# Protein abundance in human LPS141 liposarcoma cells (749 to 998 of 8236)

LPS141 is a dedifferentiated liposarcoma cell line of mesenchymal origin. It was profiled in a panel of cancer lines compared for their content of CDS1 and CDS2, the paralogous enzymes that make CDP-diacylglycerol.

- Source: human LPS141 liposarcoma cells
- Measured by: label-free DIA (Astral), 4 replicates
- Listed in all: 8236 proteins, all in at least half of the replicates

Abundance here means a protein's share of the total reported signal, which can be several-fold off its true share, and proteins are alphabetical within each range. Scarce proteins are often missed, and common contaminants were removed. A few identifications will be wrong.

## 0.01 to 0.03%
Gene name	Protein id
ACAT1	P24752
ACP1	P24666
ADSL	P30566
AHNAK2	Q8IVF2
AIMP1	Q12904
AIMP2	Q13155
AP1B1/AP2B1	Q10567
ARGLU1	Q9NWB6
ARHGEF2	Q92974
ARL6IP1	Q15041
ASNS	P08243
ATL3	Q6DD88
ATP2A2	P16615
ATP5F1E/ATP5F1EP2	P56381
ATP5MF	P56134
ATP5MG	O75964
ATP5PO	P48047
ATP6V1B2	P21281
BAG2	O95816
BANF1	O75531
BCL2L2/PABPN1	Q92843
BICD2	Q8TD16
BOLA2	Q9H3K6
BRIX1	Q8TDN6
BTF3L4	Q96K17
C19orf53	Q9UNZ5
CAPN1	P07384
CARHSP1	Q9Y2V2
CBX5	P45973
CCDC86	Q9H6F5
CCDC9B	Q6ZUT6
CD59	P13987
CD63	P08962
CELF1	Q92879
CHMP6	Q96FZ7
CLTA	P09496
CMAS	Q8NFW8
CNBP	P62633
CNPY2	Q9Y2B0
COPS3	Q9UNS2
CPSF6	Q16630
CSNK2B	P67870
CTNNA1	P35221
CYC1	P08574
DAZAP1	Q96EP5
DCXR	Q7Z4W1
DDT/DDTL	P30046
DDX18	Q9NVP1
DKC1	O60832
DLST	P36957
DNAJA2	O60884
DNAJB1	P25685
DNAJC11	Q9NVH1
DNMT1	P26358
DNPH1	O43598
DOCK10	Q96BY6
DYNC1LI1	Q9Y6G9
DYNLL2/DYNLL1	Q96FJ2
EBNA1BP2	Q99848
EHD4	Q9H223
EIF4A2	Q14240
EIF4E	P06730
EIF4G2	P78344
EIF5	P55010
EMG1	Q92979
EML4	Q9HC35
ENO2	P09104
ENO3	P13929
ENOPH1	Q9UHY7
ERH	P84090
ERLIN2	O94905
ESD	P10768
FABP5	Q01469
FANCI	Q9NVI1
FHL1	Q13642
FHL2	Q14192
FKBP3	Q00688
FXR1	P51114
GABARAPL2	P60520
GBE1	Q04446
GCLC	P48506
GCN1	Q92616
GDI1	P31150
GGH	Q92820
GLOD4	Q9HC38
GNAI2	P04899
GNB1	P62873
GSS	P48637
GSTO1	P78417
GTPBP4	Q9BZE4
H2BK1/H2BC26	A0A2R8Y619
HACD2	Q6Y1H2
HADH	Q16836
HADHB	P55084
HEXB	P07686
HK1	P19367
HLA-C	P10321
HM13	Q8TCT9
HNRNPUL2	Q1KMD3
HSD17B12	Q53GQ0
IDH2	P48735
IDH3A	P50213
IFI16	Q16666
ILK	Q13418
IPO7	O95373
ISG15	P05161
ITGA3	P26006
KRT18	P05783
KTN1	Q86UP2
LAMC1	P11047
LARS1	Q9P2J5
LGALS3	P17931
LMAN2	Q12907
LRPAP1	P30533
LRRC47	Q8N1G4
LSM4	Q9Y4Z0
LSM6	P62312
LYAR	Q9NX58
LYPLA1	O75608
MAGT1	Q9H0U3
MAP1LC3B2/MAP1LC3B	A6NCE7
MAP2K2	P36507
MAPK1	P28482
MATR3	P43243
MESD	Q14696
METAP1	P53582
MON2	Q7Z3U7
MRTO4	Q9UKD2
MTA2	O94776
MVP	Q14764
MYBBP1A	Q9BQG0
MYO1C	O00159
NIBAN2	Q96TA1
NOP16	Q9Y3C1
NOP2	P46087
NPC2	P61916
NPEPPS	P55786
NSF	P46459
NUP93	Q8N1F7
OAT	P04181
OTUB1	Q96FW1
PABPC4	Q13310
PACSIN2	Q9UNF0
PAPSS2	O95340
PBK	Q96KB5
PCMT1	P22061
PCNP	Q8WW12
PDF	Q9HBH1
PES1	O00541
PGM3	O95394
PGRMC1	O00264
PHF5A	Q7RTV0
PLOD1	Q02809
PNN	Q9H307
PNP	P00491
PPIL1	Q9Y3C6
PPP1CA	P62136
PPP1R18	Q6NYC8
PRKAR1A	P10644
PRMT3	O60678
PRPF3	O43395
PRPS1	P60891
PSMB4	P28070
PSMD12	O00232
PSMD4	P55036
PSMF1	Q92530
PSPH	P78330
PTBP2	Q9UKA9
RAB5C	P51148
RAB8A	P61006
RALA	P11233
RBM3	P98179
RBM39	Q14498
RCN1	Q15293
RDX	P35241
REXO2	Q9Y3B8
RHOC	P08134
RNH1	P13489
RNPS1	Q15287
RPA1	P27694
RPA2	P15927
RPF2	Q9H7B2
RRBP1	Q9P2E9
RRM1	P23921
S100A10	P60903
SAFB	Q15424
SAR1A	Q9NR31
SBDS	Q9Y3A5
SCAMP2	O15127
SCRN1	Q12765
SDHA	P31040
SEC62	Q99442
SEC63	Q9UGP8
SEPTIN11	Q9NVA2
SF3A1	Q15459
SF3A2	Q15428
SF3B3	Q15393
SH3GL1	Q99961
SKP1	P63208
SLC25A11	Q02978
SLC2A14/SLC2A3	Q8TDB8
SMC3	Q9UQE7
SMC4	Q9NTJ3
SMS	P52788
SNRPD1	P62314
SNU13	P55769
SORD	Q00796
SPARC	P09486
SPCS2	Q15005
SPCS3	P61009
SRM	P19623
SRP72	O76094
SRPRA	P08240
SRPRB	Q9Y5M8
SRSF2	Q01130
SSR1	P43307
STRN3	Q13033
SUCLG1	P53597
SURF4	O15260
TARDBP	Q13148
TBC1D15	Q8TC07
TCEA1	P23193
THRAP3	Q9Y2W1
THY1	P04216
TMEM43	Q9BTV4
TMOD3	Q9NYL9
TNPO1	Q92973
TOMM40	O96008
TOMM70	O94826
TOP1	P11387
TPR	P12270
TRAP1	Q12931
TRAPPC3	O43617
TRIM25	Q14258
TRIR	Q9BQ61
TSPO	P30536
TTC1	Q99614
TWF2	Q6IBS0
UBE2I	P63279
UBE2M	P61081
UCHL3	P15374
VAMP3/VAMP2	Q15836
VASP	P50552
VAT1	Q99536
VDAC3	Q9Y277
VPS29	Q9UBQ0
VRK1	Q99986
VTA1	Q9NP79
YBX3	P16989
ZNF207	O43670